Protein content of mouse kidney 24 hours after ischemia-reperfusion injury, saline-treated [1-439 of 1757]

Adult male C57BL/6J mice underwent surgical renal ischemia followed by reperfusion, a standard model of acute kidney injury. They received saline 15 minutes after reperfusion, as the vehicle control in a study testing whether glutamine protects the kidney. Whole kidneys were removed 24 hours after the injury and homogenized for label-free proteomics.

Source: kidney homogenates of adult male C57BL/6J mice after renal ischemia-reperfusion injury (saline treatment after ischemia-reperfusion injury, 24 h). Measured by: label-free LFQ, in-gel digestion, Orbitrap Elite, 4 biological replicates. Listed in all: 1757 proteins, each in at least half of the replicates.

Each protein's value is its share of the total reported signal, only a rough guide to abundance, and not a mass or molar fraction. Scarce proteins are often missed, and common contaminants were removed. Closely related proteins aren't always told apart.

Atp5f1b (ATP synthase F(1) complex catalytic subunit beta, mitochondrial): 6.2%; Alb (Albumin): 4.5%; Hbb-bs (Beta-globin): 3.1%; Atp5f1a (ATP synthase F(1) complex subunit alpha, mitochondrial): 2.6%; Acsm2 (Acyl-coenzyme A synthetase ACSM2, mitochondrial): 2.2%; Ass1 (Argininosuccinate synthase): 1.7%; Mup14 (Major urinary protein 12): 1.6%; Aldob (Fructose-bisphosphate aldolase B): 1.4%; Mdh2 (Malate dehydrogenase, mitochondrial): 1.3%; Hba (Hemoglobin subunit alpha): 1.2%; Hspd1 (60 kDa heat shock protein, mitochondrial): 1.2%; Actg1 (Actin, cytoplasmic 2): 1.1%; Cat (Catalase): 1.1%; Akr1a1 (Aldo-keto reductase family 1 member A1): 1%; Hspa8 (Heat shock cognate 71 kDa protein): 0.85%; Acy3 (N-acyl-aromatic-L-amino acid amidohydrolase (carboxylate-forming)): 0.84%; Atp1a1 (Sodium/potassium-transporting ATPase subunit alpha-1): 0.83%; Acox1 (Peroxisomal acyl-coenzyme A oxidase 1): 0.8%.
Acat1 (Acetyl-CoA acetyltransferase, mitochondrial): 0.77%; Aco2 (Aconitate hydratase, mitochondrial): 0.77%; Aldh6a1 (Methylmalonate-semialdehyde/malonate-semialdehyde dehydrogenase [acylating], mitochondrial): 0.77%; Eno1 (Alpha-enolase): 0.75%; Selenbp1/Selenbp2 (Methanethiol oxidase): 0.71%; Gapdh (Glyceraldehyde-3-phosphate dehydrogenase): 0.71%; Serpina1a/Serpina1c (Alpha-1-antitrypsin 1-1): 0.7%; Slc25a5 (ADP/ATP translocase 2): 0.69%; Ehhadh (Peroxisomal bifunctional enzyme): 0.69%; Mdh1 (Malate dehydrogenase, cytoplasmic): 0.68%; Acadm (Medium-chain specific acyl-CoA dehydrogenase, mitochondrial): 0.55%; Idh2 (Isocitrate dehydrogenase [NADP], mitochondrial): 0.55%; Prdx5 (Peroxiredoxin-5, mitochondrial): 0.54%; Dld (Dihydrolipoyl dehydrogenase, mitochondrial): 0.53%; Rida (2-iminobutanoate/2-iminopropanoate deaminase): 0.52%; Ldhb (L-lactate dehydrogenase B chain): 0.52%; Pc (Pyruvate carboxylase, mitochondrial): 0.52%; Tuba1b (Tubulin alpha-1B chain): 0.5%.
Aldh2 (Aldehyde dehydrogenase, mitochondrial): 0.49%; Prdx1 (Peroxiredoxin-1): 0.49%; Hadh (Hydroxyacyl-coenzyme A dehydrogenase, mitochondrial): 0.47%; Uqcrc2 (Cytochrome b-c1 complex subunit 2, mitochondrial): 0.47%; Tpi1 (Triosephosphate isomerase): 0.47%; Glud1 (Glutamate dehydrogenase 1, mitochondrial): 0.45%; Hsp90ab1 (Heat shock protein HSP 90-beta): 0.43%; Oxct1 (Succinyl-CoA:3-ketoacid coenzyme A transferase 1, mitochondrial): 0.42%; Pgk1 (Phosphoglycerate kinase 1): 0.41%; Fbp1 (Fructose-1,6-bisphosphatase 1): 0.39%; Nme2 (Nucleoside diphosphate kinase B): 0.37%; Got2 (Aspartate aminotransferase, mitochondrial): 0.36%; Tubb4b/Tubb4a (Tubulin beta-4B chain): 0.35%; Vdac1 (Non-selective voltage-gated ion channel VDAC1): 0.35%; Atp5f1c (ATP synthase F(1) complex subunit gamma, mitochondrial): 0.35%; Nudt19 (Acyl-coenzyme A diphosphatase NUDT19): 0.35%; Pdia3 (Protein disulfide-isomerase A3): 0.35%; P4hb (Protein disulfide-isomerase): 0.34%.
Ces1f (Carboxylesterase 1F): 0.34%; Glyat (Glycine N-acyltransferase): 0.34%; Sdha (Succinate dehydrogenase [ubiquinone] flavoprotein subunit, mitochondrial): 0.33%; Slc25a3 (Solute carrier family 25 member 3): 0.33%; Hspa5 (Endoplasmic reticulum chaperone BiP): 0.32%; Msn (Moesin): 0.31%; Keg1 (Glycine N-acyltransferase-like protein Keg1): 0.31%; Etfb (Electron transfer flavoprotein subunit beta): 0.3%; Mep1a (Meprin A subunit alpha): 0.3%; Slc27a2 (Long-chain fatty acid transport protein 2): 0.3%; Ldha (L-lactate dehydrogenase A chain): 0.3%; Hspa9 (Stress-70 protein, mitochondrial): 0.29%; Fh (Fumarate hydratase, mitochondrial): 0.28%; Uqcrc1 (Cytochrome b-c1 complex subunit 1, mitochondrial): 0.28%; Lrp2 (Low-density lipoprotein receptor-related protein 2): 0.28%; Etfa (Electron transfer flavoprotein subunit alpha, mitochondrial): 0.28%; Gstm2 (Glutathione S-transferase Mu 2): 0.28%; Eef1a1/Eef1a2 (Elongation factor 1-alpha 1): 0.28%.
Sord (Sorbitol dehydrogenase): 0.27%; Inmt (Indolethylamine N-methyltransferase): 0.27%; Ca2 (Carbonic anhydrase 2): 0.26%; Ivd (Isovaleryl-CoA dehydrogenase, mitochondrial): 0.26%; Tkt (Transketolase): 0.26%; Acadl (Long-chain specific acyl-CoA dehydrogenase, mitochondrial): 0.26%; Serpina3k (Serine protease inhibitor A3K): 0.26%; Idh1 (Isocitrate dehydrogenase [NADP] cytoplasmic): 0.26%; Suclg2 (Succinate--CoA ligase [GDP-forming] subunit beta, mitochondrial): 0.26%; Acads (Short-chain specific acyl-CoA dehydrogenase, mitochondrial): 0.26%; Anxa5 (Annexin A5): 0.26%; Mup20 (Major urinary protein 20): 0.25%; Lap3 (Cytosol aminopeptidase): 0.25%; Calr (Calreticulin): 0.25%; Cyb5a (Cytochrome b5): 0.24%; Ywhae (14-3-3 protein epsilon): 0.23%; Amacr (Alpha-methylacyl-CoA racemase): 0.23%; Aldh4a1 (Delta-1-pyrroline-5-carboxylate dehydrogenase, mitochondrial): 0.23%.
Cryz (Quinone oxidoreductase): 0.23%; Gm20425: 0.23%; Ywhaz (14-3-3 protein zeta/delta): 0.22%; Fah (Fumarylacetoacetase): 0.22%; Acadvl (Very long-chain specific acyl-CoA dehydrogenase, mitochondrial): 0.22%; Akr1c21 (Aldo-keto reductase family 1 member C21): 0.21%; Acaa2 (3-ketoacyl-CoA thiolase, mitochondrial): 0.21%; Atp1b1 (Sodium/potassium-transporting ATPase subunit beta-1): 0.21%; Ppia (Peptidyl-prolyl cis-trans isomerase A): 0.21%; Cyp4b1 (Cytochrome P450 4B1): 0.21%; Acsm3 (Acyl-coenzyme A synthetase ACSM3, mitochondrial): 0.21%; Ahcy (Adenosylhomocysteinase): 0.21%; Pdzk1 (Na/Pi cotransporter C-terminal-associated protein 1): 0.2%; Ogdh (2-oxoglutarate dehydrogenase complex component E1): 0.2%; Atp5pd (ATP synthase peripheral stalk subunit d, mitochondrial): 0.2%; Sod2 (Superoxide dismutase [Mn], mitochondrial): 0.2%; Aldh1l1 (Cytosolic 10-formyltetrahydrofolate dehydrogenase): 0.2%; Immt (MICOS complex subunit Mic60): 0.19%.
Cs (Citrate synthase, mitochondrial): 0.19%; Pkm (Pyruvate kinase PKM): 0.19%; Hoga1 (4-hydroxy-2-oxoglutarate aldolase, mitochondrial): 0.19%; Ldhd (Probable D-lactate dehydrogenase, mitochondrial): 0.19%; Ces2c (Acylcarnitine hydrolase): 0.19%; Vcp (Transitional endoplasmic reticulum ATPase): 0.19%; Hsd17b4 (Peroxisomal multifunctional enzyme type 2): 0.19%; Vil1 (Villin-1): 0.19%; Atp5pb (ATP synthase peripheral stalk subunit b, mitochondrial): 0.18%; Gpx1 (Glutathione peroxidase 1): 0.18%; Aldoa (Fructose-bisphosphate aldolase A): 0.18%; Pecr (Peroxisomal trans-2-enoyl-CoA reductase): 0.18%; Aldh9a1 (4-trimethylaminobutyraldehyde dehydrogenase): 0.18%; Gpi (Glucose-6-phosphate isomerase): 0.18%; Atp5po (ATP synthase peripheral stalk subunit OSCP, mitochondrial): 0.18%; Adh1 (Alcohol dehydrogenase 1): 0.18%; Crot (Peroxisomal carnitine O-octanoyltransferase): 0.18%; Ezr (Ezrin): 0.18%.
Ndufs1 (NADH-ubiquinone oxidoreductase 75 kDa subunit, mitochondrial): 0.17%; Pgam1 (Phosphoglycerate mutase 1): 0.17%; Q91V76 (Ester hydrolase C11orf54 homolog): 0.16%; Bphl (Serine hydrolase BPHL): 0.16%; Idh3a (Isocitrate dehydrogenase [NAD] subunit alpha, mitochondrial): 0.16%; Ndufs3 (NADH dehydrogenase [ubiquinone] iron-sulfur protein 3, mitochondrial): 0.15%; Hsp90b1 (Endoplasmin): 0.15%; Dlat (Dihydrolipoyllysine-residue acetyltransferase component of pyruvate dehydrogenase complex, mitochondrial): 0.15%; Hpx (Hemopexin): 0.15%; Phb2 (Prohibitin-2): 0.15%; Serpina1e (Alpha-1-antitrypsin 1-5): 0.15%; Aifm1 (Apoptosis-inducing factor 1, mitochondrial): 0.15%; Akr1b1 (Aldo-keto reductase family 1 member B1): 0.15%; Atp6v1a (V-type proton ATPase catalytic subunit A): 0.15%; Abhd14b (Putative protein-lysine deacylase ABHD14B): 0.15%; Arhgdia (Rho GDP-dissociation inhibitor 1): 0.15%; Taldo1 (Transaldolase): 0.15%; Cdh16 (Cadherin-16): 0.15%.
Ces1d (Carboxylesterase 1D): 0.15%; Ephx2 (Bifunctional epoxide hydrolase 2): 0.14%; Decr1 (2,4-dienoyl-CoA reductase [(3E)-enoyl-CoA-producing], mitochondrial): 0.14%; Lactb2 (Endoribonuclease LACTB2): 0.14%; Uba52/Rps27a/Ubb/… (Ubiquitin-ribosomal protein eL40 fusion protein): 0.14%; Pdha1 (Pyruvate dehydrogenase E1 component subunit alpha, somatic form, mitochondrial): 0.14%; Serpina1d (Alpha-1-antitrypsin 1-4): 0.14%; Hadha (Trifunctional enzyme subunit alpha, mitochondrial): 0.14%; Aldh7a1 (Alpha-aminoadipic semialdehyde dehydrogenase): 0.14%; Hadhb (Trifunctional enzyme subunit beta, mitochondrial): 0.14%; Cryl1 (Lambda-crystallin homolog): 0.13%; Ggt1 (Glutathione hydrolase 1 proenzyme): 0.13%; Prdx2 (Peroxiredoxin-2): 0.13%; Got1 (Aspartate aminotransferase, cytoplasmic): 0.13%; Gatm (Glycine amidinotransferase, mitochondrial): 0.13%; Calb1 (Calbindin): 0.13%; Echs1 (Enoyl-CoA hydratase, mitochondrial): 0.13%; Eef2 (Elongation factor 2): 0.13%.
Bpnt1 (3'(2'),5'-bisphosphate nucleotidase 1): 0.13%; Cryzl2 (Quinone oxidoreductase-like protein 2): 0.13%; Dlst (Dihydrolipoyllysine-residue succinyltransferase component of 2-oxoglutarate dehydrogenase complex, mitochondrial): 0.13%; Gstm1 (Glutathione S-transferase Mu 1): 0.12%; Prdx3 (Thioredoxin-dependent peroxide reductase, mitochondrial): 0.12%; Pdhb (Pyruvate dehydrogenase E1 component subunit beta, mitochondrial): 0.12%; Aco1 (Cytoplasmic aconitate hydratase): 0.12%; Hsd17b10 (3-hydroxyacyl-CoA dehydrogenase type-2): 0.12%; Pccb (Propionyl-CoA carboxylase beta chain, mitochondrial): 0.12%; Asl (Argininosuccinate lyase): 0.12%; Gk (Glycerol kinase): 0.12%; Gdi2 (Rab GDP dissociation inhibitor beta): 0.12%; Anpep (Aminopeptidase N): 0.12%; Tkfc (Triokinase/FMN cyclase): 0.11%; Sod1 (Superoxide dismutase [Cu-Zn]): 0.11%; Gss (Glutathione synthetase): 0.11%; Etfdh (Electron transfer flavoprotein-ubiquinone oxidoreductase, mitochondrial): 0.11%; Pah (Phenylalanine-4-hydroxylase): 0.11%.
Sucla2 (Succinate--CoA ligase [ADP-forming] subunit beta, mitochondrial): 0.11%; Pipox (Peroxisomal sarcosine oxidase): 0.11%; Tln1 (Talin-1): 0.11%; Eif4a1 (Eukaryotic initiation factor 4A-I): 0.1%; Khk (Ketohexokinase): 0.1%; Me1 (NADP-dependent malic enzyme): 0.1%; Ugt3a2 (UDP-glucuronosyltransferase 3A2): 0.1%; Dhrs4 (Dehydrogenase/reductase SDR family member 4): 0.1%; Pcca (Propionyl-CoA carboxylase alpha chain, mitochondrial): 0.1%; Vcl (Vinculin): 0.1%; Cndp2 (Cytosolic non-specific dipeptidase): 0.1%; Suclg1 (Succinate--CoA ligase [ADP/GDP-forming] subunit alpha, mitochondrial): 0.099%; Chdh (Choline dehydrogenase, mitochondrial): 0.099%; Hsp90aa1 (Heat shock protein HSP 90-alpha): 0.097%; Gstp1/Gstp2 (Glutathione S-transferase P 1): 0.096%; Aldh8a1 (2-aminomuconic semialdehyde dehydrogenase): 0.096%; Mccc1 (Methylcrotonoyl-CoA carboxylase subunit alpha, mitochondrial): 0.095%; Aass (Alpha-aminoadipic semialdehyde synthase, mitochondrial): 0.095%.
Esd (S-formylglutathione hydrolase): 0.094%; Grhpr (Glyoxylate reductase/hydroxypyruvate reductase): 0.092%; Ndrg1 (Protein NDRG1): 0.091%; Rpsa (Small ribosomal subunit protein uS2): 0.091%; Hnrnpa2b1 (Heterogeneous nuclear ribonucleoproteins A2/B1): 0.09%; Phb1 (Prohibitin 1): 0.09%; Hspe1 (10 kDa heat shock protein, mitochondrial): 0.09%; Akr7a2 (Aflatoxin B1 aldehyde reductase member 2): 0.09%; Acox3 (Peroxisomal acyl-coenzyme A oxidase 3): 0.09%; Ugt1a7 (UDP-glucuronosyltransferase 1A7): 0.088%; C3 (Complement C3): 0.088%; Ncl (Nucleolin): 0.088%; Ndufv1 (NADH dehydrogenase [ubiquinone] flavoprotein 1, mitochondrial): 0.086%; Prdx6 (Peroxiredoxin-6): 0.086%; Gsr (Glutathione reductase, mitochondrial): 0.086%; Uqcrfs1 (Cytochrome b-c1 complex subunit Rieske, mitochondrial): 0.085%; Trap1 (Heat shock protein 75 kDa, mitochondrial): 0.085%; Sult1d1 (Sulfotransferase 1 family member D1): 0.085%.
Msra (Mitochondrial peptide methionine sulfoxide reductase): 0.085%; Ppib (Peptidyl-prolyl cis-trans isomerase B): 0.083%; Pter (N-acetyltaurine hydrolase): 0.083%; Scp2 (Sterol carrier protein 2): 0.083%; Atp5f1d (ATP synthase F(1) complex subunit delta, mitochondrial): 0.083%; Shmt2 (Serine hydroxymethyltransferase, mitochondrial): 0.082%; Pck1 (Phosphoenolpyruvate carboxykinase, cytosolic [GTP]): 0.082%; Pfn1 (Profilin-1): 0.082%; Hibadh (3-hydroxyisobutyrate dehydrogenase, mitochondrial): 0.082%; Mthfd1 (C-1-tetrahydrofolate synthase, cytoplasmic): 0.082%; Cpt2 (Carnitine O-palmitoyltransferase 2, mitochondrial): 0.081%; Isoc2a (Isochorismatase domain-containing protein 2A): 0.08%; Prdx4 (Peroxiredoxin-4): 0.08%; Cycs (Cytochrome c, somatic): 0.079%; Cfl1 (Cofilin-1): 0.079%; Sardh (Sarcosine dehydrogenase, mitochondrial): 0.079%; Lyz2/Lyz1 (Lysozyme C-2): 0.079%; Ak3 (GTP:AMP phosphotransferase AK3, mitochondrial): 0.078%.
Cltc (Clathrin heavy chain 1): 0.078%; Bdh2 (Dehydrogenase/reductase SDR family member 6): 0.078%; Rab11b/Rab11a (Ras-related protein Rab-11B): 0.077%; Acss1 (Acetyl-coenzyme A synthetase 2-like, mitochondrial): 0.077%; Slc25a13 (Electrogenic aspartate/glutamate antiporter SLC25A13, mitochondrial): 0.077%; Gstz1 (Maleylacetoacetate isomerase): 0.077%; Mccc2 (Methylcrotonoyl-CoA carboxylase beta chain, mitochondrial): 0.076%; Gpd1 (Glycerol-3-phosphate dehydrogenase [NAD(+)], cytoplasmic): 0.076%; Atp6v1b2 (V-type proton ATPase subunit B, brain isoform): 0.076%; Serpina1b (Alpha-1-antitrypsin 1-2): 0.075%; Pebp1 (Phosphatidylethanolamine-binding protein 1): 0.074%; Mep1b (Meprin A subunit beta): 0.074%; Pbld1 (Phenazine biosynthesis-like domain-containing protein 1): 0.073%; Anxa2 (Annexin A2): 0.073%; Acot2 (Acyl-coenzyme A thioesterase 2, mitochondrial): 0.072%; Rdx (Radixin): 0.072%; Sdhb (Succinate dehydrogenase [ubiquinone] iron-sulfur subunit, mitochondrial): 0.072%; Aadat (Kynurenine/alpha-aminoadipate aminotransferase, mitochondrial): 0.072%.
Pgm1 (Phosphoglucomutase-1): 0.071%; Abat (4-aminobutyrate aminotransferase, mitochondrial): 0.071%; Dbt (Lipoamide acyltransferase component of branched-chain alpha-keto acid dehydrogenase complex, mitochondrial): 0.07%; Xylb (Xylulose kinase): 0.069%; Slc25a4 (ADP/ATP translocase 1): 0.069%; Pdia4 (Protein disulfide-isomerase A4): 0.069%; Bdh1 (D-beta-hydroxybutyrate dehydrogenase, mitochondrial): 0.069%; Fth1 (Ferritin heavy chain): 0.068%; Rab1a (Ras-related protein Rab-1A): 0.067%; Ech1 (Delta(3,5)-Delta(2,4)-dienoyl-CoA isomerase, mitochondrial): 0.066%; Ndufa10 (NADH dehydrogenase [ubiquinone] 1 alpha subcomplex subunit 10, mitochondrial): 0.066%; Cox4i1 (Cytochrome c oxidase subunit 4 isoform 1, mitochondrial): 0.065%; Fgg (Fibrinogen gamma chain): 0.065%; Ndufs2 (NADH dehydrogenase [ubiquinone] iron-sulfur protein 2, mitochondrial): 0.064%; Actc1/Acta1 (Actin, alpha cardiac muscle 1): 0.064%; Cyc1 (Cytochrome c1, heme protein, mitochondrial): 0.062%; Flna (Filamin-A): 0.061%; Serpina3n (Serine (or cysteine) peptidase inhibitor, clade A, member 3N): 0.061%.
Tufm (Elongation factor Tu, mitochondrial): 0.061%; Hgd (Homogentisate 1,2-dioxygenase): 0.061%; Mug1 (Murinoglobulin-1): 0.06%; Rps3 (Small ribosomal subunit protein uS3): 0.06%; Serpinc1 (Antithrombin-III): 0.058%; Acsm1 (Acyl-coenzyme A synthetase ACSM1, mitochondrial): 0.058%; Txn (Thioredoxin): 0.056%; Coasy (Bifunctional coenzyme A synthase): 0.056%; Gstt2 (Glutathione S-transferase theta-2): 0.056%; Ethe1 (Persulfide dioxygenase ETHE1, mitochondrial): 0.055%; Spr (Sepiapterin reductase): 0.055%; Hspa1a/Hspa1b (Heat shock 70 kDa protein 1A): 0.055%; Nit2 (Omega-amidase NIT2): 0.055%; Ftl1 (Ferritin light chain 1): 0.055%; Fabp4 (Fatty acid-binding protein, adipocyte): 0.055%; Entpd5 (Ectonucleoside triphosphate diphosphohydrolase 5): 0.054%; Slc25a10 (Mitochondrial dicarboxylate carrier): 0.054%; Park7 (Parkinson disease protein 7 homolog): 0.054%.
Slc25a11 (Mitochondrial 2-oxoglutarate/malate carrier protein): 0.054%; Clic1 (Chloride intracellular channel protein 1): 0.053%; Dmgdh (Dimethylglycine dehydrogenase, mitochondrial): 0.053%; Fabp3 (Fatty acid-binding protein, heart): 0.053%; Ndufa9 (NADH dehydrogenase [ubiquinone] 1 alpha subcomplex subunit 9, mitochondrial): 0.053%; Cpt1a (Carnitine O-palmitoyltransferase 1, liver isoform): 0.053%; Aldh5a1 (Succinate-semialdehyde dehydrogenase, mitochondrial): 0.053%; Mlec (Malectin): 0.052%; Sfxn1 (Sideroflexin-1): 0.052%; Vwa8 (von Willebrand factor A domain-containing protein 8): 0.051%; Hk1 (Hexokinase-1): 0.051%; Pzp (Pregnancy zone protein): 0.051%; Tuba4a (Tubulin alpha-4A chain): 0.05%; Ak4 (Adenylate kinase 4, mitochondrial): 0.05%; Ddah1 (N(G),N(G)-dimethylarginine dimethylaminohydrolase 1): 0.05%; Chil3 (Chitinase-like protein 3): 0.05%; Fgb (Fibrinogen beta chain): 0.05%; Rab14 (Ras-related protein Rab-14): 0.049%.
Miox (Inositol oxygenase): 0.049%; Gsta2/Gsta1 (Glutathione S-transferase A2): 0.049%; Ndufa6 (NADH dehydrogenase [ubiquinone] 1 alpha subcomplex subunit 6): 0.048%; Nherf1 (Na(+)/H(+) exchange regulatory cofactor NHE-RF1): 0.048%; Ywhab (14-3-3 protein beta/alpha): 0.048%; Wdr1 (WD repeat-containing protein 1): 0.047%; Clybl (Citramalyl-CoA lyase, mitochondrial): 0.047%; Atp5mg (ATP synthase F(0) complex subunit g, mitochondrial): 0.047%; Rack1 (Small ribosomal subunit protein RACK1): 0.047%; Ces1c (Carboxylesterase 1C): 0.047%; Hnrnpk (Heterogeneous nuclear ribonucleoprotein K): 0.047%; Ndufa4 (Cytochrome c oxidase subunit NDUFA4): 0.047%; Pdia6 (Protein disulfide-isomerase A6): 0.047%; Csad (Cysteine sulfinic acid decarboxylase): 0.046%; Agps (Alkyldihydroxyacetonephosphate synthase, peroxisomal): 0.046%; Gcdh (Glutaryl-CoA dehydrogenase, mitochondrial): 0.046%; Pnp (Purine nucleoside phosphorylase): 0.046%; Pcbd1 (Pterin-4-alpha-carbinolamine dehydratase): 0.046%.
Acad10 (Acyl-CoA dehydrogenase family member 10): 0.045%; Sptan1 (Spectrin alpha chain, non-erythrocytic 1): 0.045%; Ak2 (Adenylate kinase 2, mitochondrial): 0.045%; Gm2a (Ganglioside GM2 activator): 0.045%; Eci3 (Enoyl-CoA delta isomerase 3, peroxisomal): 0.044%; Ttr (Transthyretin): 0.044%; Lrpprc (Leucine-rich PPR motif-containing protein, mitochondrial): 0.044%; Fahd2a (Oxaloacetate tautomerase Fahd2a, mitochondrial): 0.043%; Ganab (Neutral alpha-glucosidase AB): 0.043%; Ppa2 (Inorganic pyrophosphatase 2, mitochondrial): 0.043%; Hnrnpa3 (Heterogeneous nuclear ribonucleoprotein A3): 0.043%; Acot13 (Acyl-coenzyme A thioesterase 13): 0.042%; Flnb (Filamin-B): 0.042%; Ehd4 (EH domain-containing protein 4): 0.042%; Ctsd (Cathepsin D): 0.042%; Rpn1 (Dolichyl-diphosphooligosaccharide--protein glycosyltransferase subunit 1): 0.042%; Acsl1 (Long-chain-fatty-acid--CoA ligase 1): 0.041%; Tcp1 (T-complex protein 1 subunit alpha): 0.041%.
Rplp0 (Large ribosomal subunit protein uL10): 0.041%; Uba1 (Ubiquitin-like modifier-activating enzyme 1): 0.041%; Cubn (Cubilin): 0.041%; Mup3 (Major urinary protein 3): 0.04%; Rab5c (Ras-related protein Rab-5C): 0.04%; Gnb1 (Guanine nucleotide-binding protein G(I)/G(S)/G(T) subunit beta-1): 0.04%; Qdpr (Dihydropteridine reductase): 0.04%; Ndufa12 (NADH dehydrogenase [ubiquinone] 1 alpha subcomplex subunit 12): 0.04%; Apoa1 (Apolipoprotein A-I): 0.039%; Dpysl2 (Dihydropyrimidinase-related protein 2): 0.039%; Clic4 (Chloride intracellular channel protein 4): 0.039%; Acox2 (Peroxisomal acyl-coenzyme A oxidase 2): 0.039%; Rpn2 (Dolichyl-diphosphooligosaccharide--protein glycosyltransferase subunit 2): 0.039%; Ndufv2 (NADH dehydrogenase [ubiquinone] flavoprotein 2, mitochondrial): 0.038%; Fmo1 (Flavin-containing monooxygenase 1): 0.038%; Pepd (Xaa-Pro dipeptidase): 0.038%; Pabpc1 (Polyadenylate-binding protein 1): 0.038%; Tst (Thiosulfate sulfurtransferase): 0.037%.
Oat (Ornithine aminotransferase, mitochondrial): 0.037%; Pgd (6-phosphogluconate dehydrogenase, decarboxylating): 0.037%; Itih4 (Inter alpha-trypsin inhibitor, heavy chain 4): 0.036%; Ehd1 (EH domain-containing protein 1): 0.036%; Sptbn1 (Spectrin beta chain, non-erythrocytic 1): 0.036%; Slc3a2 (Amino acid transporter heavy chain SLC3A2): 0.036%; Slc3a1 (Amino acid transporter heavy chain SLC3A1): 0.036%; Prodh (Proline dehydrogenase 1, mitochondrial): 0.036%; Rab6a/Rab6b (Ras-related protein Rab-6A): 0.035%; Krt8 (Keratin, type II cytoskeletal 8): 0.035%; Adh5 (Alcohol dehydrogenase class-3): 0.035%; Glul (Glutamine synthetase): 0.035%; Slc5a2 (Sodium/glucose cotransporter 2): 0.035%; Gstt3 (glutathione transferase): 0.035%; Txnrd1 (Thioredoxin reductase 1, cytoplasmic): 0.034%; Dab2 (Disabled homolog 2): 0.034%; Ctsb (Cathepsin B): 0.034%; Ddx5 (Probable ATP-dependent RNA helicase DDX5): 0.034%.
Ywhag (14-3-3 protein gamma): 0.034%; Cotl1 (Coactosin-like protein): 0.034%; Anxa6 (Annexin A6): 0.033%; Cct3 (T-complex protein 1 subunit gamma): 0.033%; Fga (Fibrinogen alpha chain): 0.033%; Dbi (Acyl-CoA-binding protein): 0.033%; Haao (3-hydroxyanthranilate 3,4-dioxygenase): 0.033%; Idh3b (Isocitrate dehydrogenase [NAD] subunit, mitochondrial): 0.033%; Ugp2 (UTP--glucose-1-phosphate uridylyltransferase): 0.033%; Mpc2 (Mitochondrial pyruvate carrier 2): 0.032%; Acad11 (Acyl-CoA dehydrogenase family member 11): 0.032%; Aspdh (Aspartate dehydrogenase domain-containing protein): 0.032%; Gsn (Gelsolin): 0.032%; Dao (D-amino-acid oxidase): 0.032%; Gpx3 (Glutathione peroxidase 3): 0.032%; Dstn (Destrin): 0.032%; Cth (Cystathionine gamma-lyase): 0.032%; Mmut (Methylmalonyl-CoA mutase, mitochondrial): 0.032%.
Gpd2 (Glycerol-3-phosphate dehydrogenase, mitochondrial): 0.032%; Dync1h1 (Cytoplasmic dynein 1 heavy chain 1): 0.031%; Echdc2 (Enoyl-CoA hydratase domain-containing protein 2, mitochondrial): 0.031%; Cda (Cytidine deaminase): 0.031%; Atp5me (ATP synthase F(0) complex subunit e, mitochondrial): 0.031%; Nipsnap2 (Protein NipSnap homolog 2): 0.031%; Hao2 (2-Hydroxyacid oxidase 2): 0.031%; Gstk1 (Glutathione S-transferase kappa 1): 0.031%; Hmgcl (Hydroxymethylglutaryl-CoA lyase, mitochondrial): 0.031%; Plg (Plasminogen): 0.031%; Adhfe1 (Hydroxyacid-oxoacid transhydrogenase, mitochondrial): 0.031%; Ap1b1 (AP-1 complex subunit beta-1): 0.03%; Gatd3 (Glutamine amidotransferase-like class 1 domain-containing protein 3, mitochondrial): 0.03%; Anxa7 (Annexin A7): 0.03%; Acaa1b (3-ketoacyl-CoA thiolase B, peroxisomal): 0.03%; Ahcyl1 (S-adenosylhomocysteine hydrolase-like protein 1): 0.03%, detected in 2 of 4; Idh3g (Isocitrate dehydrogenase [NAD] subunit gamma 1, mitochondrial): 0.03%; Ckmt1 (Creatine kinase U-type, mitochondrial): 0.03%.
Eci1 (Enoyl-CoA delta isomerase 1, mitochondrial): 0.03%; Por (NADPH--cytochrome P450 reductase): 0.03%; Lonp1 (Lon protease homolog, mitochondrial): 0.03%; Umod (Uromodulin): 0.03%; Sfpq (Splicing factor, proline- and glutamine-rich): 0.03%; Mup8 (Major urinary protein 5): 0.03%; Gsto1 (Glutathione S-transferase omega-1): 0.03%; Bcat2 (Branched-chain-amino-acid aminotransferase, mitochondrial): 0.03%; Enpep (Glutamyl aminopeptidase): 0.029%; Nipsnap1 (Protein NipSnap homolog 1): 0.029%; Lypla1 (Acyl-protein thioesterase 1): 0.029%; Atp5mf (ATP synthase F(0) complex subunit f, mitochondrial): 0.029%; Tmt1a (Methyltransferase like 7A1): 0.029%; Fahd1 (Oxaloacetate tautomerase FAHD1, mitochondrial): 0.029%; Dglucy (D-glutamate cyclase, mitochondrial): 0.029%; Vdac2 (Non-selective voltage-gated ion channel VDAC2): 0.029%; Ran (GTP-binding nuclear protein Ran): 0.029%; Cryab (Alpha-crystallin B chain): 0.029%.
Cap1 (Adenylyl cyclase-associated protein 1): 0.029%; Mtatp8 (ATP synthase F(0) complex subunit 8): 0.029%; Eef1g (Elongation factor 1-gamma): 0.029%; Psma7 (Proteasome subunit alpha type-7): 0.028%; Coq9 (Ubiquinone biosynthesis protein COQ9, mitochondrial): 0.028%; Suox (Sulfite oxidase, mitochondrial): 0.028%; Ndufs8 (NADH dehydrogenase [ubiquinone] iron-sulfur protein 8, mitochondrial): 0.028%.

The most abundant proteins are dominated by mitochondrial energy metabolism (ATP synthase subunits, malate dehydrogenase, aconitase) and by proximal tubule enzymes such as Acsm2, aldolase B, fructose-1,6-bisphosphatase and pyruvate carboxylase, which reflect the tubule's role in fatty acid oxidation and gluconeogenesis. Albumin, hemoglobin chains and alpha-1-antitrypsin come largely from blood and filtrate retained in this highly perfused organ. Major urinary protein is made in the liver of male mice and is filtered and taken up by the kidney, so its presence is expected.